Glycine max LOC100808144 – Uncharacterized protein [I1KMS6]

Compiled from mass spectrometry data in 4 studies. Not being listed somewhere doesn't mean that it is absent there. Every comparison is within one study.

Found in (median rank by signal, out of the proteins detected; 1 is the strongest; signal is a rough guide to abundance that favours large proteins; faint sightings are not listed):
alternative protein food  #930 of 4300 (1 study)
seed  #950 of 3500 (1 study)
radicle  #1200 of 3100 (1 study)
root  #3800 of 5500 (1 study)

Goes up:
roots including hypocotyl of 4-day-old soybean seedlings, cultivar Enrei; flooding (2 days) vs non-flooded, in wild type: 2.2-fold (n=3)